# Protein abundance in unsorted human MM.1S multiple myeloma cells [1-414 of 3733]

MM.1S is a human multiple myeloma cell line that secretes lambda light chain. These cells were left unsorted and served as controls for testing whether magnetic enrichment of CD138-positive cells, the usual way of purifying plasma cells from patient bone marrow, alters the proteome. Whole-cell protein was measured by label-free data-dependent acquisition.

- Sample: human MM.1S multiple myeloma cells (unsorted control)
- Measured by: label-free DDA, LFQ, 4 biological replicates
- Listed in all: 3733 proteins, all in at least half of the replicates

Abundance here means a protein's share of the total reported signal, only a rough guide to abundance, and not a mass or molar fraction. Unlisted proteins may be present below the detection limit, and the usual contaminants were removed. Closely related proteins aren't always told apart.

gene name,protein name,share (%)
H2BC14/H2BC15/H2BC9/…,Histone H2B type 1-M,3.6
H2AC6/H2AC4/H2AC25/…,Histone H2A type 1-C,2.8
GAPDH,Glyceraldehyde-3-phosphate dehydrogenase,2
EEF1A1/EEF1A1P5,Elongation factor 1-alpha 1,1.9
ACTG1,"Actin, cytoplasmic 2",1.6
H2AX/H2AC1,Histone H2AX,1.3
TXNDC5,Thioredoxin domain-containing protein 5,1.2
PPIA,Peptidyl-prolyl cis-trans isomerase A,1.1
TUBB4B/TUBB4A,Tubulin beta-4B chain,0.91
PTMA,Prothymosin alpha,0.68
LDHA,L-lactate dehydrogenase A chain,0.61
EEF2,Elongation factor 2,0.59
YWHAE,14-3-3 protein epsilon,0.57
HSP90B1,Endoplasmin,0.53
PFN1,Profilin-1,0.52
TUBA1B,Tubulin alpha-1B chain,0.51
S100A11,Protein S100-A11,0.5
HSP90AB1,Heat shock protein HSP 90-beta,0.5
ENO1,Alpha-enolase,0.49
MZB1,Marginal zone B- and B1-cell-specific protein,0.48
NPM1,Nucleophosmin,0.45
TMSB10,Thymosin beta-10,0.45
TPI1,Triosephosphate isomerase,0.45
ALDOA,Fructose-bisphosphate aldolase A,0.44
LDHB,L-lactate dehydrogenase B chain,0.43
CFL1,Cofilin-1,0.43
HSPA5,Endoplasmic reticulum chaperone BiP,0.42
TUBB,Tubulin beta chain,0.42
PRDX1,Peroxiredoxin-1,0.42
ATP5F1B,"ATP synthase F(1) complex subunit beta, mitochondrial",0.41
ARHGDIB,Rho GDP-dissociation inhibitor 2,0.41
GSTP1,Glutathione S-transferase P,0.41
IGLL5/IGLC1/IGLC2/…,Immunoglobulin lambda-like polypeptide 5,0.4
RPLP1,Large ribosomal subunit protein P1,0.39
HNRNPA2B1,Heterogeneous nuclear ribonucleoproteins A2/B1,0.39
SOD1,Superoxide dismutase [Cu-Zn],0.37
H2BC21/H2BC3/H2BC17/…,Histone H2B type 2-E,0.37
UCHL1,Ubiquitin carboxyl-terminal hydrolase isozyme L1,0.37
NME2/NME2P1,Nucleoside diphosphate kinase B,0.35
DBI,Acyl-CoA-binding protein,0.35
PPIB,Peptidyl-prolyl cis-trans isomerase B,0.34
PGAM1,Phosphoglycerate mutase 1,0.33
TXN,Thioredoxin,0.33
CALR,Calreticulin,0.33
HNRNPA0,Heterogeneous nuclear ribonucleoprotein A0,0.32
EIF5A/EIF5AL1,Eukaryotic translation initiation factor 5A-1,0.3
PGK1,Phosphoglycerate kinase 1,0.3
PDIA6,Protein disulfide-isomerase A6,0.28
HNRNPA1L3/HNRNPA1L2,Heterogeneous nuclear ribonucleoprotein A1-like 3,0.28
HSPD1,"60 kDa heat shock protein, mitochondrial",0.27
RPS5,Small ribosomal subunit protein uS7,0.27
HNRNPU,Heterogeneous nuclear ribonucleoprotein U,0.27
RPLP2,Large ribosomal subunit protein P2,0.26
HSPE1,"10 kDa heat shock protein, mitochondrial",0.25
HSPA8,Heat shock cognate 71 kDa protein,0.25
PDIA3,Protein disulfide-isomerase A3,0.25
SUB1,Activated RNA polymerase II transcriptional coactivator p15,0.24
MYL6,Myosin light chain 6,0.24
SET,Protein SET,0.24
MIF,Macrophage migration inhibitory factor,0.23
GPI,Glucose-6-phosphate isomerase,0.23
P4HB,Protein disulfide-isomerase,0.23
PKM,Pyruvate kinase PKM,0.23
LGALS1,Galectin-1,0.23
CALM3/CALM2/CALM1,Calmodulin-3,0.22
H2AZ1/H2AZ2,Histone H2A.Z,0.21
B2M,Beta-2-microglobulin,0.21
RPS7,Small ribosomal subunit protein eS7,0.21
HNRNPK,Heterogeneous nuclear ribonucleoprotein K,0.2
RPL3,Large ribosomal subunit protein uL3,0.2
FABP5,Fatty acid-binding protein 5,0.2
HMGB2,High mobility group protein B2,0.2
NCL,Nucleolin,0.2
ARHGDIA,Rho GDP-dissociation inhibitor 1,0.19
SMARCA4,SWI/SNF-related matrix-associated actin-dependent regulator of chromatin subfamily A member 4,0.19
EEF1B2,Elongation factor 1-beta,0.19
LCP1,Plastin-2,0.19
SFN,14-3-3 protein sigma,0.19
PARP1,Poly [ADP-ribose] polymerase 1,0.19
RPS12,Small ribosomal subunit protein eS12,0.18
PTGES3,Prostaglandin E synthase 3,0.18
HINT1,Adenosine 5'-monophosphoramidase HINT1,0.18
CSE1L,Exportin-2,0.17
RPL15,Large ribosomal subunit protein eL15,0.17
PRDX2,Peroxiredoxin-2,0.17
FLNA,Filamin-A,0.17
HNRNPF,Heterogeneous nuclear ribonucleoprotein F,0.17
HNRNPC,Heterogeneous nuclear ribonucleoprotein C,0.17
ATP5F1A,"ATP synthase F(1) complex subunit alpha, mitochondrial",0.17
HNRNPD,Heterogeneous nuclear ribonucleoprotein D0,0.16
EEF1D,Elongation factor 1-delta,0.16
ANP32A,Acidic leucine-rich nuclear phosphoprotein 32 family member A,0.16
VCP,Transitional endoplasmic reticulum ATPase,0.16
HMGB1/HMGB1P1,High mobility group protein B1,0.16
H1-2,Histone H1.2,0.16
CLIC1,Chloride intracellular channel protein 1,0.16
PTBP1,Polypyrimidine tract-binding protein 1,0.16
PARK7,Parkinson disease protein 7,0.16
RPSA/RPSA2,Small ribosomal subunit protein uS2,0.16
STMN1,Stathmin,0.15
CORO1A,Coronin-1A,0.15
MDH2,"Malate dehydrogenase, mitochondrial",0.15
RPLP0/RPLP0P6,Large ribosomal subunit protein uL10,0.15
RPS27A,Ubiquitin-ribosomal protein eS31 fusion protein,0.15
TSFM,"Elongation factor Ts, mitochondrial",0.15
RPS10,,0.15
RAN,GTP-binding nuclear protein Ran,0.15
PDIA4,Protein disulfide-isomerase A4,0.15
RACK1,Small ribosomal subunit protein RACK1,0.14
PPA1,Inorganic pyrophosphatase,0.14
FH,"Fumarate hydratase, mitochondrial",0.14
H4C1,Histone H4,0.14
YBX1,Y-box-binding protein 1,0.14
NARS1,"Asparagine--tRNA ligase, cytoplasmic",0.14
ATP5F1D,"ATP synthase F(1) complex subunit delta, mitochondrial",0.14
TPM3,Tropomyosin 3,0.14
RPS28,Small ribosomal subunit protein eS28,0.14
RPS19,Small ribosomal subunit protein eS19,0.14
DNM1L,Dynamin-1-like protein,0.14
TKT,Transketolase,0.13
MYH9,Myosin-9,0.13
ANXA6,Annexin,0.13
YWHAZ,14-3-3 protein zeta/delta,0.13
GARS1,Glycine--tRNA ligase,0.13
RPL4,Large ribosomal subunit protein uL4,0.13
HNRNPM,Heterogeneous nuclear ribonucleoprotein M,0.12
DDT/DDTL,D-dopachrome decarboxylase,0.12
TUFM,"Elongation factor Tu, mitochondrial",0.12
GANAB,Neutral alpha-glucosidase AB,0.12
MSN,Moesin,0.12
NAP1L1,Nucleosome assembly protein 1-like 1,0.12
VIM,Vimentin,0.12
FBL,rRNA 2'-O-methyltransferase fibrillarin,0.12
PA2G4,Proliferation-associated protein 2G4,0.12
PRKCSH,Glucosidase 2 subunit beta,0.12
YWHAG,14-3-3 protein gamma,0.12
ARF1/ARF3,ADP-ribosylation factor 1,0.12
GMFG,Glia maturation factor gamma,0.11
PEBP1,Phosphatidylethanolamine-binding protein 1,0.11
IDH2,"Isocitrate dehydrogenase [NADP], mitochondrial",0.11
PCBP1,Poly(rC)-binding protein 1,0.11
SFPQ,"Splicing factor, proline- and glutamine-rich",0.11
YWHAB,14-3-3 protein beta/alpha,0.11
HNRNPL,Heterogeneous nuclear ribonucleoprotein L,0.11
SLC25A6,ADP/ATP translocase 3,0.11
DPYSL2,Dihydropyrimidinase-related protein 2,0.11
SRSF3,Serine/arginine-rich splicing factor 3,0.11
RPS4X,"Small ribosomal subunit protein eS4, X isoform",0.11
EEF1G,Elongation factor 1-gamma,0.11
UBE2L3/UBE2L5,Ubiquitin-conjugating enzyme E2 L3,0.11
HSP90AA1,Heat shock protein HSP 90-alpha,0.11
MDH1,"Malate dehydrogenase, cytoplasmic",0.11
HSPA9,"Stress-70 protein, mitochondrial",0.11
EIF4A1,Eukaryotic initiation factor 4A-I,0.11
HNRNPH1,Heterogeneous nuclear ribonucleoprotein H,0.11
GDI2,Rab GDP dissociation inhibitor beta,0.1
CLTC,Clathrin heavy chain 1,0.1
PCBP2,Poly(rC) binding protein 2,0.1
MYDGF,Myeloid-derived growth factor,0.1
IRF4,Interferon regulatory factor 4,0.1
CDV3,Protein CDV3 homolog,0.1
RPL12,Large ribosomal subunit protein uL11,0.1
RPS20,Small ribosomal subunit protein uS10,0.1
YWHAQ,14-3-3 protein theta,0.1
RPL7,Large ribosomal subunit protein uL30,0.1
RPS13,Small ribosomal subunit protein uS15,0.1
ANP32B,Acidic leucine-rich nuclear phosphoprotein 32 family member B,0.099
PSMA5,Proteasome subunit alpha type-5,0.099
KHDRBS1,"KH domain-containing, RNA-binding, signal transduction-associated protein 1",0.099
RPS3,Small ribosomal subunit protein uS3,0.099
PCNA,Proliferating cell nuclear antigen,0.098
RAC2,Ras-related C3 botulinum toxin substrate 2,0.098
C1QBP,"Complement component 1 Q subcomponent-binding protein, mitochondrial",0.098
PRDX6,Peroxiredoxin-6,0.097
RPL6,Large ribosomal subunit protein eL6,0.097
HNRNPAB,Heterogeneous nuclear ribonucleoprotein A/B,0.097
HADH,"Hydroxyacyl-coenzyme A dehydrogenase, mitochondrial",0.097
HNRNPA3,Heterogeneous nuclear ribonucleoprotein A3,0.097
RPL11,Large ribosomal subunit protein uL5,0.097
NONO,Non-POU domain-containing octamer-binding protein,0.095
CD59,CD59 glycoprotein,0.095
RANBP1,Ran-specific GTPase-activating protein,0.095
XRCC6,X-ray repair cross-complementing protein 6,0.095
RPS14,Small ribosomal subunit protein uS11,0.095
MATR3,Matrin-3,0.095
SERBP1,SERPINE1 mRNA-binding protein 1,0.094
RANBP2,E3 SUMO-protein ligase RanBP2,0.093
STIP1,Stress-induced-phosphoprotein 1,0.093
PSAP,Prosaposin,0.092
RPS21,Small ribosomal subunit protein eS21,0.092
RPS16,Small ribosomal subunit protein uS9,0.091
ANXA2/ANXA2P2,Annexin A2,0.091
PHB1,Prohibitin 1,0.091
HNRNPUL2,Heterogeneous nuclear ribonucleoprotein U-like protein 2,0.091
RPL29,Large ribosomal subunit protein eL29,0.091
TALDO1,Transaldolase,0.091
LMNB1,Lamin-B1,0.09
RPL13,Large ribosomal subunit protein eL13,0.089
RPS3A,Small ribosomal subunit protein eS1,0.089
ACAT1,"Acetyl-CoA acetyltransferase, mitochondrial",0.089
RPS8,Small ribosomal subunit protein eS8,0.088
TPM4,Tropomyosin alpha-4 chain,0.088
UBE2N,Ubiquitin-conjugating enzyme E2 N,0.087
XRCC5,X-ray repair cross-complementing protein 5,0.087
MYL12A/MYL12B/MYL9,Myosin regulatory light chain 12A,0.086
PHB2,Prohibitin-2,0.086
ANXA5,Annexin A5,0.086
HYOU1,Hypoxia up-regulated protein 1,0.086
GOT1,"Aspartate aminotransferase, cytoplasmic",0.085
SUMO2/SUMO4,Small ubiquitin-related modifier 2,0.085
ENO2,Gamma-enolase,0.085
RPL23,Large ribosomal subunit protein uL14,0.084
CANX,Calnexin,0.084
BANF1,Barrier-to-autointegration factor,0.083
RPL19,Large ribosomal subunit protein eL19,0.083
RPL5,Large ribosomal subunit protein uL18,0.082
RPS15A,Small ribosomal subunit protein uS8,0.082
RPS15,Small ribosomal subunit protein uS19,0.082
CAP1,Adenylyl cyclase-associated protein 1,0.081
RPL10A,Large ribosomal subunit protein uL1,0.081
RPL18,Large ribosomal subunit protein eL18,0.081
ACTR3,Actin-related protein 3,0.081
RPL27A,Large ribosomal subunit protein uL15,0.08
WDR1,WD repeat-containing protein 1,0.08
ATP5PO,"ATP synthase peripheral stalk subunit OSCP, mitochondrial",0.079
SGTA,Small glutamine-rich tetratricopeptide repeat-containing protein alpha,0.078
RPL23A,Large ribosomal subunit protein uL23,0.078
HDGF,Hepatoma-derived growth factor,0.078
ARPC1B,Actin-related protein 2/3 complex subunit 1B,0.078
EPRS1,Bifunctional glutamate/proline--tRNA ligase,0.078
PSME2,Proteasome activator complex subunit 2,0.078
RPL21,Large ribosomal subunit protein eL21,0.078
ANP32E,Acidic leucine-rich nuclear phosphoprotein 32 family member E,0.078
H3C1/H3-4,Histone H3.1,0.078
TUBA1C,Tubulin alpha-1C chain,0.077
HNRNPR,Heterogeneous nuclear ribonucleoprotein R,0.077
GSPT2,Eukaryotic peptide chain release factor GTP-binding subunit ERF3B,0.077
CHMP4B,Charged multivesicular body protein 4b,0.077
MCM7,DNA replication licensing factor MCM7,0.077
PRDX5,"Peroxiredoxin-5, mitochondrial",0.076
NUTF2,Nuclear transport factor 2,0.076
SLC25A5,ADP/ATP translocase 2,0.076
AHCY,Adenosylhomocysteinase,0.075
EIF2B3,Translation initiation factor eIF2B subunit gamma,0.075
RPL22,Large ribosomal subunit protein eL22,0.075
AKR1B1,Aldo-keto reductase family 1 member B1,0.075
RPS26/RPS26P11,Small ribosomal subunit protein eS26,0.074
HCLS1,Hematopoietic lineage cell-specific protein,0.074
HSD17B10,3-hydroxyacyl-CoA dehydrogenase type-2,0.074
RPL32,Large ribosomal subunit protein eL32,0.073
PRDX3,"Thioredoxin-dependent peroxide reductase, mitochondrial",0.073
RALY,RNA-binding protein Raly,0.073
RPL9,Large ribosomal subunit protein uL6,0.073
RPS18,Small ribosomal subunit protein uS13,0.073
PABPC4,Polyadenylate-binding protein 4,0.072
RPL10,Large ribosomal subunit protein uL16,0.072
CCT5,T-complex protein 1 subunit epsilon,0.072
DDX39B,Spliceosome RNA helicase DDX39B,0.071
FASN,Fatty acid synthase,0.071
TAGLN2,Transgelin-2,0.071
MRPL57,Large ribosomal subunit protein mL63,0.071
RPS25,Small ribosomal subunit protein eS25,0.071
GART,Trifunctional purine biosynthetic protein adenosine-3,0.071
SND1,Staphylococcal nuclease domain-containing protein 1,0.071
TPT1,Translationally-controlled tumor protein,0.07
SRP14,Signal recognition particle 14 kDa protein,0.07
RPS29,Small ribosomal subunit protein uS14,0.07
RPS2,Small ribosomal subunit protein uS5,0.069
AKR1A1,Aldo-keto reductase family 1 member A1,0.069
PAICS,Bifunctional phosphoribosylaminoimidazole carboxylase/phosphoribosylaminoimidazole succinocarboxamide synthetase,0.069
SHMT2,"Serine hydroxymethyltransferase, mitochondrial",0.069
RPL30,Large ribosomal subunit protein eL30,0.069
VARS1,Valine--tRNA ligase,0.069
UBA1,Ubiquitin-like modifier-activating enzyme 1,0.069
NAP1L4,Nucleosome assembly protein 1-like 4,0.069
RPS27,Small ribosomal subunit protein eS27,0.069
HLA-C,"HLA class I histocompatibility antigen, C alpha chain",0.068
EDC4,Enhancer of mRNA-decapping protein 4,0.068
ACTN4,Alpha-actinin-4,0.068
NAMPT,Nicotinamide phosphoribosyltransferase,0.068
ACO2,"Aconitate hydratase, mitochondrial",0.068
KPNB1,Importin subunit beta-1,0.067
SYNCRIP,Heterogeneous nuclear ribonucleoprotein Q,0.067
SNU13,NHP2-like protein 1,0.066
GATD3,"Glutamine amidotransferase-like class 1 domain-containing protein 3, mitochondrial",0.066
PDXK,Pyridoxal kinase,0.066
RPL31,Large ribosomal subunit protein eL31,0.066
RPL27,Large ribosomal subunit protein eL27,0.066
RBBP4,Histone-binding protein RBBP4,0.066
FUS,RNA-binding protein FUS,0.065
COX17,Cytochrome c oxidase copper chaperone,0.065
RAB1B,Ras-related protein Rab-1B,0.065
CD44,CD44 antigen,0.065
NHERF1,Na(+)/H(+) exchange regulatory cofactor NHE-RF1,0.065
RHOA,Transforming protein RhoA,0.065
ITGB7,Integrin beta-7,0.065
TUBA4A,Tubulin alpha-4A chain,0.064
CNDP2,Cytosolic non-specific dipeptidase,0.064
PRKDC,DNA-dependent protein kinase catalytic subunit,0.064
EIF4H,Eukaryotic translation initiation factor 4H,0.064
ELOB,Elongin-B,0.064
LMAN1,Protein ERGIC-53,0.064
PHGDH,D-3-phosphoglycerate dehydrogenase,0.064
SSBP1,"Single-stranded DNA-binding protein, mitochondrial",0.063
CYCS,Cytochrome c,0.063
FAU,Ubiquitin-like FUBI-ribosomal protein eS30 fusion protein,0.063
SNRPD2,Small nuclear ribonucleoprotein Sm D2,0.063
HADHA,"Trifunctional enzyme subunit alpha, mitochondrial",0.062
RPL13A,Large ribosomal subunit protein uL13,0.062
FEN1,Flap endonuclease 1,0.062
FDPS,Farnesyl pyrophosphate synthase,0.062
PSME1,Proteasome activator complex subunit 1,0.062
SPTAN1,"Spectrin alpha chain, non-erythrocytic 1",0.062
RPL24,Large ribosomal subunit protein eL24,0.062
RPS24,Small ribosomal subunit protein eS24,0.061
U2AF1,Splicing factor U2AF 35 kDa subunit,0.061
RPS11,Small ribosomal subunit protein uS17,0.061
RBMX,"RNA-binding motif protein, X chromosome",0.061
SRSF2,Serine/arginine-rich splicing factor 2,0.061
IMPDH2,Inosine-5'-monophosphate dehydrogenase 2,0.061
PRDX4,Peroxiredoxin-4,0.061
RPL28,Large ribosomal subunit protein eL28,0.06
MACROH2A1,Core histone macro-H2A.1,0.06
RPL8,Large ribosomal subunit protein uL2,0.06
SNRPF,Small nuclear ribonucleoprotein F,0.06
CACYBP,Calcyclin-binding protein,0.06
CCT6A,T-complex protein 1 subunit zeta,0.06
ERH,Enhancer of rudimentary homolog,0.06
AK2,"Adenylate kinase 2, mitochondrial",0.06
NCKAP1L,Nck-associated protein 1-like,0.06
ACTR2,Actin-related protein 2,0.059
ARPC4,Actin-related protein 2/3 complex subunit 4,0.059
SMC4,Structural maintenance of chromosomes protein 4,0.059
SH3BGRL3,SH3 domain-binding glutamic acid-rich-like protein 3,0.059
PSMA1,Proteasome subunit alpha type-1,0.059
TAF15,TATA-binding protein-associated factor 2N,0.059
ERP29,Endoplasmic reticulum resident protein 29,0.058
DYNLL1,"Dynein light chain 1, cytoplasmic",0.058
RPL35A,Large ribosomal subunit protein eL33,0.058
YARS1,"Tyrosine--tRNA ligase, cytoplasmic",0.058
SNRPG/SNRPGP15,Small nuclear ribonucleoprotein G,0.058
MYCBP2,E3 ubiquitin-protein ligase MYCBP2,0.058
SNRPD3,Small nuclear ribonucleoprotein Sm D3,0.058
EEF1E1,Eukaryotic translation elongation factor 1 epsilon-1,0.058
CAPZA2,F-actin-capping protein subunit alpha-2,0.058
IPO5,Importin-5,0.058
PGD,"6-phosphogluconate dehydrogenase, decarboxylating",0.057
CCT3,T-complex protein 1 subunit gamma,0.057
HLA-B,"HLA class I histocompatibility antigen, B alpha chain",0.057
CALU,Calumenin,0.057
AHSA1,Activator of 90 kDa heat shock protein ATPase homolog 1,0.057
CCT2,T-complex protein 1 subunit beta,0.057
PSMA2,Proteasome subunit alpha type-2,0.056
ABRACL,Costars family protein ABRACL,0.056
RPL36AL,Ribosomal protein eL42-like,0.056
RPL36,Large ribosomal subunit protein eL36,0.055
ILF2,Interleukin enhancer-binding factor 2,0.055
CCT4,T-complex protein 1 subunit delta,0.055
EIF3A,Eukaryotic translation initiation factor 3 subunit A,0.055
ATIC,Bifunctional purine biosynthesis protein ATIC,0.055
SPTBN1,"Spectrin beta chain, non-erythrocytic 1",0.055
CS,"Citrate synthase, mitochondrial",0.055
GNPDA1,Glucosamine-6-phosphate deaminase 1,0.055
SRSF7,Serine/arginine-rich splicing factor 7,0.054
HNRNPUL1,Heterogeneous nuclear ribonucleoprotein U-like protein 1,0.054
ARPC3,Actin-related protein 2/3 complex subunit 3,0.054
ARPC2,Actin-related protein 2/3 complex subunit 2,0.054
TRA2B,Transformer-2 protein homolog beta,0.054
DDX17,Probable ATP-dependent RNA helicase DDX17,0.054
H2AC21,Histone H2A type 2-B,0.054
CCL3,C-C motif chemokine 3,0.054
ATP5IF1,"ATPase inhibitor, mitochondrial",0.054
LPXN,Leupaxin,0.054
RPS6,Small ribosomal subunit protein eS6,0.054
RPL18A,Large ribosomal subunit protein eL20,0.053
PPP1CA,Serine/threonine-protein phosphatase PP1-alpha catalytic subunit,0.053
RPS23,Small ribosomal subunit protein uS12,0.053
SRSF6,Serine/arginine-rich splicing factor 6,0.053
NASP,Nuclear autoantigenic sperm protein,0.053
TPD52,Tumor protein D52,0.052
RPS17,Small ribosomal subunit protein eS17,0.052
NACA,Nascent polypeptide-associated complex subunit alpha,0.052
DDOST,Dolichyl-diphosphooligosaccharide--protein glycosyltransferase 48 kDa subunit,0.052
RPL39P5/RPL39,Putative ribosomal protein eL39-like 5,0.052
RPL17,Large ribosomal subunit protein uL22,0.052
SSB,Lupus La protein,0.052
CLIC4,Chloride intracellular channel protein 4,0.052
UBE2I,SUMO-conjugating enzyme UBC9,0.052
BCAT2,"Branched-chain-amino-acid aminotransferase, mitochondrial",0.052
RPL35,Large ribosomal subunit protein uL29,0.052
DNAJC3,DnaJ homolog subfamily C member 3,0.051
ALYREF,THO complex subunit 4,0.051
FKBP2,Peptidyl-prolyl cis-trans isomerase FKBP2,0.051
U2AF2,Splicing factor U2AF 65 kDa subunit,0.051
RBBP7,Histone-binding protein RBBP7,0.051
SNRPB/SNRPN,Small nuclear ribonucleoprotein-associated proteins B and B',0.05
HSD17B12,Very-long-chain 3-oxoacyl-CoA reductase,0.05
MARCKS,Myristoylated alanine-rich C-kinase substrate,0.05
YWHAH,14-3-3 protein eta,0.05
DDX3X,ATP-dependent RNA helicase DDX3X,0.049
PRPF19,Pre-mRNA-processing factor 19,0.049
RPL7A,Large ribosomal subunit protein eL8,0.049
SLC25A3,Solute carrier family 25 member 3,0.049
TIMM13,Mitochondrial import inner membrane translocase subunit Tim13,0.049
CBX3,Chromobox protein homolog 3,0.049
MANF,Mesencephalic astrocyte-derived neurotrophic factor,0.049
CCT8,T-complex protein 1 subunit theta,0.049
RTCB,RNA-splicing ligase RtcB homolog,0.048
ATP5F1C,"ATP synthase F(1) complex subunit gamma, mitochondrial",0.048
A0A1W2PNV4,Actin-related protein 2/3 complex subunit 1A,0.048
HMGN2,Non-histone chromosomal protein HMG-17,0.048
RAB10,Ras-related protein Rab-10,0.048
CLPTM1L,Lipid scramblase CLPTM1L,0.047
GLO1,Lactoylglutathione lyase,0.047

The plasma cell protein MZB1, which helps assemble and secrete antibodies, ranks among the top proteins, together with ER folding factors such as TXNDC5, endoplasmin, BiP, calreticulin and PPIB. Immunoglobulin lambda constant regions are prominent, consistent with the light chain this line secretes, and histones, glycolytic enzymes and translation factors fill much of the rest of the top.